**Transmembrane p24 trafficking protein 3 (TMED3), Sus scrofa [F1RKR4]**

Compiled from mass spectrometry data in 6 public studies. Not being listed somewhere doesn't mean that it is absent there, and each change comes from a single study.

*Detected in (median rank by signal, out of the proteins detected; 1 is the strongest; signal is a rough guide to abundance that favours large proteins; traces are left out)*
- pancreas: no. 900 of 6500 (2 studies, 360 to 1400)
- ileum: no. 740 of 3300 (1 study)
- cecum: no. 1200 of 3500 (1 study)
- distal colon: no. 1100 of 3200 (1 study)
- proximal colon: no. 1400 of 3500 (1 study)
- anterior pituitary cells: no. 3600 of 6400 (1 study)
- liver: no. 3400 of 5600 (1 study)
- pancreatic ductal organoids: no. 4100 of 8300 (1 study)